UBP7 – Ubiquitin carboxyl-terminal hydrolase 7 in Saccharomyces cerevisiae

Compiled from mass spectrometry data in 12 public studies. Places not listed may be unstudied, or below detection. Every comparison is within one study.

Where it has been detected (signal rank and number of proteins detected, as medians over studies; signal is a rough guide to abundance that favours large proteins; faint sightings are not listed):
  cultured cells — #2100 of 3500 (4 studies, 1300 to 3000)

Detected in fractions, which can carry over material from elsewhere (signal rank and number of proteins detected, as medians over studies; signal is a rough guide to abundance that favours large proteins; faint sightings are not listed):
  cultured cells, chromatin — #1300 of 4600 (1 study)

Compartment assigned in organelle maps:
  cytosol — yeast cells

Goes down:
  37 °C vs 23 °C in wild type — mitochondria isolated from Saccharomyces cerevisiae YPH499 cells — 2× (n=4)

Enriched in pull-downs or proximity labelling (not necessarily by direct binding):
  eGFP-Atg8 pull-down (wild-type Ede1) vs untagged control — anti-GFP pull-downs from rapamycin-treated Saccharomyces cerevisiae cells — quantified only in Atg8 with Ede1 (n=4)

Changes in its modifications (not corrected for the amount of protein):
  S193 phosphorylation (P40453): rim15 deletion vs wild type, both treated with rapamycin for 1 h — Saccharomyces cerevisiae cells grown in synthetic dextrose complete medium — 2.2× higher (n=3)
  S243 phosphorylation (P40453): nitrogen starvation vs exponential growth, wild type — Saccharomyces cerevisiae wild-type cells grown in synthetic dextrose complete medium — 1.7× lower (n=6)
  S924 phosphorylation (P40453): heat shock vs exponential growth, both untreated — Saccharomyces cerevisiae cells grown in SD medium — 2× lower (n=3)
  S924 phosphorylation (P40453): starvation vs exponential growth — Saccharomyces cerevisiae BY4741 cells — 2× higher (n=2)